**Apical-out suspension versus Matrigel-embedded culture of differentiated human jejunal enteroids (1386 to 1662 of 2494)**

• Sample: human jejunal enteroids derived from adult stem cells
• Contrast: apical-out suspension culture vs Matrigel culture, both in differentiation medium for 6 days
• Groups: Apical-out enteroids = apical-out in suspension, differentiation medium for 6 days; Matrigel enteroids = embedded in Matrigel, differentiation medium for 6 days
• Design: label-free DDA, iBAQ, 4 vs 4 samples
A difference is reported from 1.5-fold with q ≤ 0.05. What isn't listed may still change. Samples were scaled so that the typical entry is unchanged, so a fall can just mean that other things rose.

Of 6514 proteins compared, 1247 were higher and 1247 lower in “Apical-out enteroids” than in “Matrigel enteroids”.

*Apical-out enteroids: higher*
gene	protein	factor
SLC17A5	Sialin	2.6x
ACAA2	3-ketoacyl-CoA thiolase, mitochondrial	2.6x
AGPAT1	1-acyl-sn-glycerol-3-phosphate acyltransferase alpha	2.5x
LMO7	LIM domain only protein 7	2.5x
CMPK1	UMP-CMP kinase	2.5x
H1-0	Histone H1.0	2.5x
MAN2B1	Lysosomal alpha-mannosidase	2.5x
MAPK3	Mitogen-activated protein kinase 3	2.5x
GC	Vitamin D-binding protein	2.5x
MFSD5	Molybdate-anion transporter	2.5x
PHKA2	Phosphorylase b kinase regulatory subunit alpha, liver isoform	2.5x
EZR	Ezrin	2.5x
SUCLG2	Succinate--CoA ligase [GDP-forming] subunit beta, mitochondrial	2.5x
POR	NADPH--cytochrome P450 reductase	2.5x
ATP6V1C1	V-type proton ATPase subunit C 1	2.5x
MAVS	Mitochondrial antiviral-signaling protein	2.5x
CORO1B	Coronin-1B	2.5x
HDGF	Hepatoma-derived growth factor	2.5x
CHPT1	Cholinephosphotransferase 1	2.5x
EHMT2	Histone-lysine N-methyltransferase EHMT2	2.5x
ATP6V1G1	V-type proton ATPase subunit G 1	2.5x
RP2	Protein XRP2	2.5x
LPGAT1	Acyl-CoA:lysophosphatidylglycerol acyltransferase 1	2.5x
ACO2	Aconitate hydratase, mitochondrial	2.5x
FLCN	Folliculin	2.5x
FBLIM1	Filamin-binding LIM protein 1	2.5x
Iqsec2	IQ motif and SEC7 domain-containing protein 2	2.5x
PRKAR1A	cAMP-dependent protein kinase type I-alpha regulatory subunit	2.5x
PSME1	Proteasome activator complex subunit 1	2.4x
ANXA1	Annexin A1	2.4x
TGOLN2	Trans-Golgi network integral membrane protein 2	2.4x
SEC31A	Protein transport protein Sec31A	2.4x
COX17	Cytochrome c oxidase copper chaperone	2.4x
MAOB	Amine oxidase [flavin-containing] B	2.4x
GALC	Galactocerebrosidase	2.4x
FTL	Ferritin light chain	2.4x
PSME2	Proteasome activator complex subunit 2	2.4x
MICU1	Calcium uptake protein 1, mitochondrial	2.4x
CRYBG2	Beta/gamma crystallin domain-containing protein 2	2.4x
CPPED1	Serine/threonine-protein phosphatase CPPED1	2.4x
ARHGAP35	Rho GTPase-activating protein 35	2.4x
PPL	Periplakin	2.4x
CHMP5	Charged multivesicular body protein 5	2.4x
STK24	Serine/threonine-protein kinase 24	2.4x
PAPSS2	Bifunctional 3'-phosphoadenosine 5'-phosphosulfate synthase 2	2.4x
MISP	Mitotic interactor and substrate of PLK1	2.4x
GATA4	Transcription factor GATA-4	2.4x
TAP1	Antigen peptide transporter 1	2.4x
CNDP2	Cytosolic non-specific dipeptidase	2.4x
EHHADH	Peroxisomal bifunctional enzyme	2.4x
DST	Dystonin	2.4x
WDR20	WD repeat-containing protein 20	2.4x
MT-CO2	Cytochrome c oxidase subunit 2	2.4x
SLC30A9	Proton-coupled zinc antiporter SLC30A9, mitochondrial	2.4x
CRAT	Carnitine O-acetyltransferase	2.4x
TMEM161B	Transmembrane protein 161B	2.4x
DUSP3	Dual specificity protein phosphatase 3	2.4x
TAP2	Antigen peptide transporter 2	2.4x
HLA-G	HLA class I histocompatibility antigen, alpha chain G	2.4x
Zswim8	Zinc finger SWIM domain-containing protein 8	2.4x
IMPA1	Inositol monophosphatase 1	2.4x
ADCK5	Uncharacterized aarF domain-containing protein kinase 5	2.4x
Cpeb4	Cytoplasmic polyadenylation element-binding protein 4	2.4x
CTSD	Cathepsin D	2.4x
ITSN2	Intersectin-2	2.4x
NUDT9	ADP-ribose pyrophosphatase, mitochondrial	2.4x
GPX4	Phospholipid hydroperoxide glutathione peroxidase GPX4	2.4x
BDH2	Dehydrogenase/reductase SDR family member 6	2.4x
PRUNE1	Exopolyphosphatase PRUNE1	2.4x
CD2AP	CD2-associated protein	2.4x
COX5A	Cytochrome c oxidase subunit 5A, mitochondrial	2.4x
GBA1	Lysosomal acid glucosylceramidase	2.4x
PLEKHS1	Pleckstrin homology domain-containing family S member 1	2.4x
ARHGAP18	Rho GTPase-activating protein 18	2.4x
Sin3b	Paired amphipathic helix protein Sin3b	2.4x
STAM2	Signal transducing adapter molecule 2	2.4x
C2CD2L	Phospholipid transfer protein C2CD2L	2.4x
ACSS1	Acetyl-coenzyme A synthetase 2-like, mitochondrial	2.4x
HECTD4	Probable E3 ubiquitin-protein ligase HECTD4	2.4x
ACOX1	Peroxisomal acyl-coenzyme A oxidase 1	2.4x
NPC1L1	NPC1-like intracellular cholesterol transporter 1	2.3x
PDLIM1	PDZ and LIM domain protein 1	2.3x
NBEAL1	Neurobeachin-like protein 1	2.3x
TMEM164	Transmembrane protein 164	2.3x
PLGRKT	Plasminogen receptor (KT)	2.3x
MVP	Major vault protein	2.3x
CD3D	T-cell surface glycoprotein CD3 delta chain	2.3x
PTPN9	Tyrosine-protein phosphatase non-receptor type 9	2.3x
AUH	Methylglutaconyl-CoA hydratase, mitochondrial	2.3x
TMEM205	Transmembrane protein 205	2.3x
ALDH18A1	Delta-1-pyrroline-5-carboxylate synthase	2.3x
SPAG9	C-Jun-amino-terminal kinase-interacting protein 4	2.3x
ANO6	Anoctamin-6	2.3x
TEP1	Telomerase protein component 1	2.3x
ALG2	Alpha-1,3/1,6-mannosyltransferase ALG2	2.3x
DLD	Dihydrolipoyl dehydrogenase, mitochondrial	2.3x
ITPKC	Inositol-trisphosphate 3-kinase C	2.3x
UNC93B1	Protein unc-93 homolog B1	2.3x
SNX12	Sorting nexin-12	2.3x
NIPSNAP3A	Protein NipSnap homolog 3A	2.3x
NQO1	NAD(P)H dehydrogenase [quinone] 1	2.3x
SLC25A24	Mitochondrial adenyl nucleotide antiporter SLC25A24	2.3x
MED1	Mediator of RNA polymerase II transcription subunit 1	2.3x
SLC39A14	Metal cation symporter ZIP14	2.3x
SCRN2	Secernin-2	2.3x
HEBP2	Heme-binding protein 2	2.3x
OGDH	2-oxoglutarate dehydrogenase complex component E1	2.3x
USP12	Ubiquitin carboxyl-terminal hydrolase 12	2.3x
TAX1BP3	Tax1-binding protein 3	2.3x
LACTB	Serine beta-lactamase-like protein LACTB, mitochondrial	2.3x
GSTO1	Glutathione S-transferase omega-1	2.3x
DGKB	Diacylglycerol kinase beta	2.3x
C2orf72	Uncharacterized protein C2orf72	2.3x
NAMPT	Nicotinamide phosphoribosyltransferase	2.3x
HAGH	Hydroxyacylglutathione hydrolase, mitochondrial	2.3x
GNS	N-acetylglucosamine-6-sulfatase	2.3x
SEMA4G	Semaphorin-4G	2.3x
DHRS7	Dehydrogenase/reductase SDR family member 7	2.3x
YIPF2	Protein YIPF2	2.2x
LRAT	Lecithin retinol acyltransferase	2.2x
HINT3	Adenosine 5'-monophosphoramidase HINT3	2.2x
PPP4R1	Serine/threonine-protein phosphatase 4 regulatory subunit 1	2.2x
Camk2g	Calcium/calmodulin-dependent protein kinase type II subunit gamma	2.2x
GNG12	Guanine nucleotide-binding protein G(I)/G(S)/G(O) subunit gamma-12	2.2x
MON1A	Vacuolar fusion protein MON1 homolog A	2.2x
Myl6	Myosin light polypeptide 6	2.2x
PFKFB2	6-phosphofructo-2-kinase/fructose-2,6-bisphosphatase 2	2.2x
Mindy3	Ubiquitin carboxyl-terminal hydrolase MINDY-3	2.2x
ACAP2	Arf-GAP with coiled-coil, ANK repeat and PH domain-containing protein 2	2.2x
GCLM	Glutamate--cysteine ligase regulatory subunit	2.2x
SMDT1	Essential MCU regulator, mitochondrial	2.2x
PTER	N-acetyltaurine hydrolase	2.2x
CRIP1	Cysteine-rich protein 1	2.2x
SPG7	Mitochondrial inner membrane m-AAA protease component paraplegin	2.2x
FUOM	Fucose mutarotase	2.2x
PTTG1IP	Pituitary tumor-transforming gene 1 protein-interacting protein	2.2x
S100P	Protein S100-P	2.2x
PLLP	Plasmolipin	2.2x
TWF1	Twinfilin-1	2.2x

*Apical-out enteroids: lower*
gene	description	factor
CYB5R2	NADH-cytochrome b5 reductase 2	2.5x
BZW2	eIF5-mimic protein 1	2.5x
MRPS17	Small ribosomal subunit protein uS17m	2.5x
SNRNP70	U1 small nuclear ribonucleoprotein 70 kDa	2.5x
SQLE	Squalene monooxygenase	2.5x
LLGL1	Lethal(2) giant larvae protein homolog 1	2.5x
TRIP13	Pachytene checkpoint protein 2 homolog	2.5x
SENP3	Sentrin-specific protease 3	2.5x
CD9	CD9 antigen	2.5x
NUCKS1	Nuclear ubiquitous casein and cyclin-dependent kinase substrate 1	2.5x
PAM16	Mitochondrial import inner membrane translocase subunit TIM16	2.5x
TXLNG	Gamma-taxilin	2.5x
SLC6A6	Sodium- and chloride-dependent taurine transporter	2.5x
MRTO4	mRNA turnover protein 4 homolog	2.5x
CSTF2	Cleavage stimulation factor subunit 2	2.5x
BUD23	18S rRNA (guanine-N(7))-methyltransferase	2.4x
CSTF1	Cleavage stimulation factor subunit 1	2.4x
UTP4	U3 small nucleolar RNA-associated protein 4 homolog	2.4x
CALU	Calumenin	2.4x
ACYP1	Acylphosphatase-1	2.4x
PTPN1	Tyrosine-protein phosphatase non-receptor type 1	2.4x
CPVL	Probable serine carboxypeptidase CPVL	2.4x
SEC23B	Protein transport protein Sec23B	2.4x
RPS10	Small ribosomal subunit protein eS10	2.4x
LPCAT4	Lysophospholipid acyltransferase LPCAT4	2.4x
QPCTL	Glutaminyl-peptide cyclotransferase-like protein	2.4x
RPL6	Large ribosomal subunit protein eL6	2.4x
POLR2C	DNA-directed RNA polymerase II subunit RPB3	2.4x
ARNT	Aryl hydrocarbon receptor nuclear translocator	2.4x
CKAP5	Cytoskeleton-associated protein 5	2.4x
TRIM32	E3 ubiquitin-protein ligase TRIM32	2.4x
PPM1G	Protein phosphatase 1G	2.4x
PRPSAP1	Phosphoribosyl pyrophosphate synthase-associated protein 1	2.4x
B4GALT7	Beta-1,4-galactosyltransferase 7	2.4x
EPHX4	Epoxide hydrolase 4	2.4x
COIL	Coilin	2.4x
CDC42EP5	Cdc42 effector protein 5	2.4x
AFG2A	ATPase family gene 2 protein homolog A	2.4x
PKP4	Plakophilin-4	2.4x
ATRX	Transcriptional regulator ATRX	2.4x
AATF	Protein AATF	2.4x
PRORP	Mitochondrial ribonuclease P catalytic subunit	2.4x
DEK	Protein DEK	2.4x
NCBP2	Nuclear cap-binding protein subunit 2	2.4x
MRGBP	MRG/MORF4L-binding protein	2.4x
ELAC2	Zinc phosphodiesterase ELAC protein 2	2.4x
CDK9	Cyclin-dependent kinase 9	2.4x
POLR1A	DNA-directed RNA polymerase I subunit RPA1	2.4x
FAHD2A/FAHD2B	Oxaloacetate tautomerase FAHD2A, mitochondrial	2.4x
MYOF	Myoferlin	2.4x
NT5DC3	5'-nucleotidase domain-containing protein 3	2.4x
GPAT4	Glycerol-3-phosphate acyltransferase 4	2.4x
NUP58	Nucleoporin p58/p45	2.4x
DHPS	Deoxyhypusine synthase	2.4x
HSPH1	Heat shock protein 105 kDa	2.4x
ENTPD7	Ectonucleoside triphosphate diphosphohydrolase 7	2.4x
TRABD	TraB domain-containing protein	2.4x
JMJD7	Bifunctional peptidase and (3S)-lysyl hydroxylase JMJD7	2.4x
PSIP1	PC4 and SFRS1-interacting protein	2.4x
MCAT	Malonyl-CoA-acyl carrier protein transacylase, mitochondrial	2.4x
GTF3C1	General transcription factor 3C polypeptide 1	2.4x
LAMC1	Laminin subunit gamma-1	2.4x
LDLR	Low-density lipoprotein receptor	2.4x
OSBPL8	Oxysterol-binding protein-related protein 8	2.4x
PFAS	Phosphoribosylformylglycinamidine synthase	2.4x
VIRMA	Protein virilizer homolog	2.3x
SF3A2	Splicing factor 3A subunit 2	2.3x
ACOT7	Cytosolic acyl coenzyme A thioester hydrolase	2.3x
RRP9	U3 small nucleolar RNA-interacting protein 2	2.3x
XRCC4	DNA repair protein XRCC4	2.3x
PLOD1	Procollagen-lysine,2-oxoglutarate 5-dioxygenase 1	2.3x
BOD1L1	Biorientation of chromosomes in cell division protein 1-like 1	2.3x
KHNYN	Protein KHNYN	2.3x
NF1	Neurofibromin	2.3x
ATXN10	Ataxin-10	2.3x
CLC	Galectin-10	2.3x
SDHB	Succinate dehydrogenase [ubiquinone] iron-sulfur subunit, mitochondrial	2.3x
AKT1	RAC-alpha serine/threonine-protein kinase	2.3x
SETD7	Histone-lysine N-methyltransferase SETD7	2.3x
RPL18	Large ribosomal subunit protein eL18	2.3x
RCOR1	REST corepressor 1	2.3x
RPL14	Large ribosomal subunit protein eL14	2.3x
PPP2R1B	Serine/threonine-protein phosphatase 2A 65 kDa regulatory subunit A beta isoform	2.3x
HMGN5	High mobility group nucleosome-binding domain-containing protein 5	2.3x
POU2F1/POU2F3/POU2F2	POU domain, class 2, transcription factor 1	2.3x
NAA15	N-alpha-acetyltransferase 15, NatA auxiliary subunit	2.3x
PES1	Pescadillo homolog	2.3x
DCTPP1	dCTP pyrophosphatase 1	2.3x
INTS1	Integrator complex subunit 1	2.3x
TRPT1	tRNA 2'-phosphotransferase 1	2.3x
BOP1	Ribosome biogenesis protein BOP1	2.3x
ASNS	Asparagine synthetase [glutamine-hydrolyzing]	2.3x
Rpl23	Large ribosomal subunit protein uL14	2.3x
UTP3	Something about silencing protein 10	2.3x
Fau	Ubiquitin-like FUBI-ribosomal protein eS30 fusion protein	2.3x
CAD	Multifunctional protein CAD	2.3x
RPL18A	Large ribosomal subunit protein eL20	2.3x
PRPF38A	Pre-mRNA-splicing factor 38A	2.3x
LARP1	La-related protein 1	2.3x
CRELD2	Protein disulfide isomerase CRELD2	2.3x
ARSL	Arylsulfatase L	2.3x
ORC4	Origin recognition complex subunit 4	2.2x
IPO11	Importin-11	2.2x
FBXW9	F-box/WD repeat-containing protein 9	2.2x
MACF1	Microtubule-actin cross-linking factor 1, isoforms 1/2/3/4/5	2.2x
MZT2B	Mitotic-spindle organizing protein 2B	2.2x
PCID2	PCI domain-containing protein 2	2.2x
IRAK1	Interleukin-1 receptor-associated kinase 1	2.2x
CFAP298	Cilia- and flagella-associated protein 298	2.2x
CACYBP	Calcyclin-binding protein	2.2x
RPF2	Ribosome production factor 2 homolog	2.2x
TUBGCP3	Gamma-tubulin complex component 3	2.2x
PPP3CB	Serine/threonine-protein phosphatase 2B catalytic subunit beta isoform	2.2x
TOR1A	Torsin-1A	2.2x
SRRM2	Serine/arginine repetitive matrix protein 2	2.2x
CDC23	Cell division cycle protein 23 homolog	2.2x
FSCN1	Fascin	2.2x
ALDH3A1	Aldehyde dehydrogenase, dimeric NADP-preferring	2.2x
PTGFRN	Prostaglandin F2 receptor negative regulator	2.2x
RFT1	Man(5)GlcNAc(2)-PP-dolichol translocation protein RFT1	2.2x
PLPP2	Phospholipid phosphatase 2	2.2x
RPE	Ribulose-phosphate 3-epimerase	2.2x
Tubb5	Tubulin beta-5 chain	2.2x
MRM1	rRNA methyltransferase 1, mitochondrial	2.2x
RRP12	RRP12-like protein	2.2x
PPP4R2	Serine/threonine-protein phosphatase 4 regulatory subunit 2	2.2x
WDR18	WD repeat-containing protein 18	2.2x
PLRG1	Pleiotropic regulator 1	2.2x
EIF2A	Eukaryotic translation initiation factor 2A	2.2x
EIF1AD	Probable RNA-binding protein EIF1AD	2.2x
TMEM201	Transmembrane protein 201	2.2x
PDZD8	PDZ domain-containing protein 8	2.2x
PEDS1	Plasmanylethanolamine desaturase 1	2.2x
OTUD4	OTU domain-containing protein 4	2.2x
PITHD1	PITH domain-containing protein 1	2.2x
IPO5	Importin-5	2.2x
MSH3	DNA mismatch repair protein Msh3	2.2x
RRS1	Ribosome biogenesis regulatory protein homolog	2.2x